## Cilia- and flagella-associated protein 47 (CFAP47), Homo sapiens [Q6ZTR5]

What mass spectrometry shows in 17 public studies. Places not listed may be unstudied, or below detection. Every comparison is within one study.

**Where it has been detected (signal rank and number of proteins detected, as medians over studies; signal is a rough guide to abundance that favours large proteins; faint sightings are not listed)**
  carotid artery [#110 of 2200 (1 study)]
  sperm [#1500 of 4000 (7 studies, 750 to 2000)]
  coronary artery smooth muscle cells [#1900 of 3800 (1 study)]
  bronchial epithelial cells (Homo sapiens with Severe acute respiratory syndrome-related coronavirus) [#2600 of 5400 (1 study)]
  DAOY cells [#3100 of 7000 (1 study)]
  bronchial epithelial cells (Homo sapiens with Severe acute respiratory syndrome coronavirus 2) [#3100 of 5400 (1 study)]
  SK-OV-3 cells [#3000 of 4800 (1 study)]
  dermal fibroblasts [#3900 of 7100 (2 studies, 3300 to 4600)]
  interventricular septum [#3700 of 5400 (1 study)]

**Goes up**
  500 nM brequinar (7 days) vs DMSO [human PaTu-8902 pancreatic cancer cells]: 1.4× (n=3)

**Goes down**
  adrenocortical tumour vs normal adrenal tissue [adrenal gland tissue from children]: 2.8× (n=32)
  iPSC 201B7 vs parental dermal fibroblasts [human induced pluripotent stem cells 201B7 vs human dermal fibroblasts HDF1388 in culture]: quantified only in Fibroblasts (n=3)